## Hex2Cer 18:1;O2/24:2

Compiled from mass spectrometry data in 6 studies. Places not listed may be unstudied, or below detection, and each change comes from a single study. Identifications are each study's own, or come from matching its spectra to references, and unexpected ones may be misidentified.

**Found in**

subcutaneous adipose tissue (Homo sapiens)  1 study
visceral adipose tissue (Homo sapiens)  1 study
blood plasma (Homo sapiens)  1 study
bone (Homo sapiens)  1 study
A375 cells (Homo sapiens)  1 study
aortic valve (Homo sapiens)  1 study
liver (Mus musculus)  1 study

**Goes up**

fibrotic vs mildly diseased section, in tricuspid aortic valve tissue from female patients with fibro-calcific aortic valve disease: 3.3-fold (n=6)
calcific vs mildly diseased section, in tricuspid aortic valve tissue from female patients with fibro-calcific aortic valve disease: 4.3-fold (n=6)
calcific vs mildly diseased section, in tricuspid aortic valve tissue from male patients with fibro-calcific aortic valve disease: 2.1-fold (n=8)

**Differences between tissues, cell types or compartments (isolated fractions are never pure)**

visceral vs subcutaneous adipose tissue, lean, in Homo sapiens: 4.7-fold higher (n=3)